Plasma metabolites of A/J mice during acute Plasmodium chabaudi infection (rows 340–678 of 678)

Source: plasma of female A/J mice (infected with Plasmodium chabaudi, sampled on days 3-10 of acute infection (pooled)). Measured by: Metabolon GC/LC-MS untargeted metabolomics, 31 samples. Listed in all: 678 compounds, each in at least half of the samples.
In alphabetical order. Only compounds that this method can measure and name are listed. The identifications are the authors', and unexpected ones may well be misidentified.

* Histidine
* Homoarginine
* Homocitrulline
* Homostachydrine (tentative)
* Hydantoin-5-propionic acid
* Hydroxyasparagine (tentative)
* Hypotaurine
* Imidazoleacetic acid
* Imidazolelactic acid
* Imidazolepropionic acid
* Iminodiacetic acid
* IMP
* Indole-3-carboxaldehyde
* Indole-3-carboxylic acid
* Indoleacetic acid
* Indoleacetylcarnitine (tentative)
* Indoleacetylglycine
* Indoleacrylic acid
* Indolelactic acid
* Indolepropionic acid
* Indoxyl sulfate
* Inosine
* Isocaproylglycine
* Isocitric lactone
* Isoleucine
* Isovaleric acid
* Isovalerylglycine
* Itaconic acid
* Kynurenic acid
* Kynurenine
* LacCer 18:1;O2/16:0
* Lactic acid
* Leucine
* Linoleic acid
* Linoleoyl ethanolamide
* LPC 16:0
* LPC 16:0 (tentative)
* LPC 16:1 (tentative)
* LPC 18:0
* LPC 18:1
* LPC 18:2
* LPC 18:3 (tentative)
* LPC 20:4 (tentative)
* LPC 24:0
* LPC P-16:0 (tentative)
* LPE 16:0
* LPE 18:0
* LPE 18:0 (tentative)
* LPE 18:1
* LPE 18:2 (tentative)
* LPE 20:4 (tentative)
* LPE P-16:0 (tentative)
* LPE P-18:0 (tentative)
* LPE P-18:1 (tentative)
* LPG 16:0 (tentative)
* LPG 18:1 (tentative)
* LPG 18:2 (tentative)
* LPI 16:0
* LPI 18:0
* LPI 18:1
* LPI 18:2 (tentative)
* LPI 20:4 (tentative)
* Lysine
* Maleic acid
* Malic acid
* Malonic acid
* Mannitol or Sorbitol
* Mannose
* Methionine
* Methionine sulfone
* Methionine sulfoxide
* Methyl glucopyranoside
* Methyl indole-3-acetate
* Methylmalonic acid
* Methylsuccinic acid
* MG 14:0
* MG 16:0
* MG 16:1 (tentative)
* MG 17:1 (tentative)
* MG 18:1
* MG 18:2
* MG 18:3
* MG 20:2
* MG 20:2 (tentative)
* MG 20:3
* MG 20:4
* MG 22:6
* MG 22:6 (tentative)
* myo-Inositol
* Myristic acid
* N,N,N-Trimethyl-5-aminovaleric acid
* N,N,N-Trimethyl-alanylproline betaine
* N-Acetyl-1-methylhistidine (tentative)
* N-Acetyl-2-aminooctanoic acid (tentative)
* N-Acetyl-3-methylhistidine (tentative)
* N-Acetyl-beta-alanine
* N-Acetylalanine
* N-Acetylarginine
* N-Acetylasparagine
* N-Acetylaspartic acid
* N-Acetylaspartylglutamic acid
* N-Acetylcitrulline
* N-Acetylglucosamine or N-Acetylgalactosamine
* N-Acetylglutamic acid
* N-Acetylglutamine
* N-Acetylglycine
* N-Acetylhistidine
* N-Acetylhomocitrulline
* N-Acetylisoleucine
* N-Acetylisoputreanine (tentative)
* N-Acetylkynurenine
* N-Acetylleucine
* N-Acetylmethionine
* N-Acetylneuraminic acid
* N-Acetylphenylalanine
* N-Acetylputrescine
* N-Acetylserine
* N-Acetyltaurine
* N-Acetylthreonine
* N-Acetyltryptophan
* N-Acetyltyrosine
* N-Acetylvaline
* N-delta-Acetylornithine
* N-Formylanthranilic acid
* N-Formylmethionine
* N-Formylphenylalanine
* N-Glycolylneuraminic acid
* N-Linoleoyltaurine (tentative)
* N-Methylproline
* N-Monomethylarginine
* N-Octanoylglycine
* N-Oleoyltaurine
* N-Palmitoyltaurine
* N-Stearoyltaurine
* N1-Acetylspermidine
* N1-Methyl-2-pyridone-5-carboxamide
* N2,N2-Dimethylguanosine
* N2,N5-Diacetylornithine
* N2,N6-Diacetyllysine
* N4-Acetylcytidine
* N6,N6,N6-Trimethyllysine
* N6,N6-Dimethyllysine
* N6-Acetyllysine
* N6-Carbamoylthreonyladenosine
* N6-Methyllysine
* N6-Succinyladenosine
* Nicotinamide
* Nicotinamide N-oxide
* Nicotinamide riboside
* Nicotinic acid riboside
* Nonadecanedioic acid
* Nonadecanoic acid
* O-Sulfotyrosine
* Octadecadienedioic acid (tentative)
* Octadecanedioic acid
* Octadecenedioic acid (tentative)
* Oleic acid or Vaccenic acid
* Oleoyl ethanolamide
* Ophthalmic acid
* Ornithine
* Orotic acid
* Orotidine
* p-Cresol glucuronide (tentative)
* p-Cresol sulfate
* Palmitic acid
* Palmitoleic acid
* Palmitoyl ethanolamide
* Pantothenic acid
* PC 14:0/16:0
* PC 14:0/20:4 (tentative)
* PC 16:0/16:0
* PC 16:0/16:1 (tentative)
* PC 16:0/18:0
* PC 16:0/18:1
* PC 16:0/18:2
* PC 16:0/18:3 (tentative)
* PC 16:0/20:4
* PC 16:0/22:6
* PC 16:1/18:2 (tentative)
* PC 16:1/18:3 (tentative)
* PC 18:0/18:1
* PC 18:0/18:2 (tentative)
* PC 18:0/20:4
* PC 18:0/22:6
* PC 18:1/18:2 (tentative)
* PC 18:1/22:6 (tentative)
* PC 18:2/18:2
* PC 18:2/18:3 (tentative)
* PC 18:2/20:4 (tentative)
* PC P-16:0/16:0 (tentative)
* PC P-16:0/18:1 (tentative)
* PC P-16:0/18:2 (tentative)
* PC P-16:0/20:4 (tentative)
* PE 16:0/16:0 (tentative)
* PE 16:0/18:1
* PE 16:0/18:2
* PE 16:0/20:4 (tentative)
* PE 16:0/22:6 (tentative)
* PE 18:0/18:1
* PE 18:0/18:2 (tentative)
* PE 18:0/20:4
* PE 18:0/22:6 (tentative)
* PE 18:1/18:2 (tentative)
* PE 18:1/20:4 (tentative)
* PE 18:1/22:6 (tentative)
* PE 18:2/18:2 (tentative)
* PE 18:2/20:4 (tentative)
* PE P-16:0/18:1 (tentative)
* PE P-16:0/20:4 (tentative)
* PE P-18:0/18:2 (tentative)
* PE P-18:0/20:4 (tentative)
* Pentadecanoic acid
* PG 18:0/18:1
* Phenol glucuronide
* Phenol sulfate
* Phenylacetic acid
* Phenylacetylcarnitine
* Phenylacetylglutamine
* Phenylacetylglycine
* Phenylalanine
* Phenyllactic acid
* Phenylpyruvic acid
* Phosphate
* Phosphocholine
* Phosphoethanolamine
* PI 16:0/18:1 (tentative)
* PI 16:0/18:2
* PI 16:0/20:4 (tentative)
* PI 18:0/18:2
* PI 18:0/20:4
* PI 18:1/20:4 (tentative)
* Picolinic acid
* Pimelic acid
* Pimeloylcarnitine or 3-Methyladipoylcarnitine
* Pipecolic acid
* Pro-Hyp-Pro
* Proline
* Propionylglycine
* Pseudouridine
* Putrescine
* Pyridoxal
* Pyridoxamine
* Pyroglutamic acid
* Pyroglutamine (tentative)
* Pyruvic acid
* Quinolinic acid
* Retinal
* Retinol
* Ribitol
* Riboflavin
* Ribonic acid
* Ribulonic acid or Xylulonic acid (tentative)
* S-Adenosylhomocysteine
* S-Methylcysteine
* S-Methylglutathione
* S-Sulfocysteine
* Salicylic acid
* Salicyluric acid
* Sarcosine
* Sebacic acid
* Serine
* Serotonin
* SM 18:0;O2/16:0 (tentative)
* SM 18:0;O2/22:0 (tentative)
* SM 18:1;O2/16:0;O (tentative)
* SM 18:1;O2/18:0
* SM 18:1;O2/20:2 or SM 18:2;O2/20:1 or SM 16:1;O2/22:2 (tentative)
* SM 18:1;O2/22:0 (tentative)
* SM 18:1;O2/23:0 (tentative)
* SM 18:1;O2/24:0
* SM 18:2;O2/18:1 (tentative)
* SM 18:2;O2/23:1 (tentative)
* SM 18:2;O2/24:2 (tentative)
* SM 32:1;O2 (tentative)
* SM 32:2;O2 (tentative)
* SM 33:1;O2 (tentative)
* SM 34:1;O2
* SM 34:2;O2 (tentative)
* SM 35:1;O2
* SM 36:0;O2 (tentative)
* SM 36:2;O2
* SM 37:1;O2 (tentative)
* SM 38:1;O2 (tentative)
* SM 38:2;O2 (tentative)
* SM 39:1;O2 (tentative)
* SM 39:2;O2 (tentative)
* SM 40:2;O2 (tentative)
* SM 40:3;O2 (tentative)
* SM 41:2;O2 (tentative)
* SM 42:2;O2 (tentative)
* SM 42:3;O2 (tentative)
* SM 43:1;O2 (tentative)
* Spermidine
* Sphingadienine
* Sphinganine
* Sphinganine 1-phosphate
* Sphingosine
* Sphingosine 1-phosphate
* Stachydrine
* Stearic acid
* Stearidonic acid
* Stearoyl ethanolamide
* Suberic acid
* Succinic acid
* Sulfate (tentative)
* Taurine
* Taurocholic acid
* Taurodeoxycholic acid
* Taurohyodeoxycholic acid
* Tauromuricholic acid
* Tetradecadienedioic acid (tentative)
* Tetradecanedioic acid
* Thiamine
* Thioproline
* Threonic acid
* Threonine
* Thymidine
* Thymine
* Thyroxine
* Tiglylcarnitine
* Tiglylglycine
* trans-2-Hexenoylglycine
* trans-4-Hydroxyproline
* Trigonelline
* Trimethylamine N-oxide
* Tryptophan
* Tyrosine
* Undecanedioic acid
* Uracil
* Urea
* Uric acid
* Uridine
* Ursocholic acid
* Ursodeoxycholic acid
* Valerylglycine
* Valine
* Xanthosine
* Xanthurenic acid
* Xylose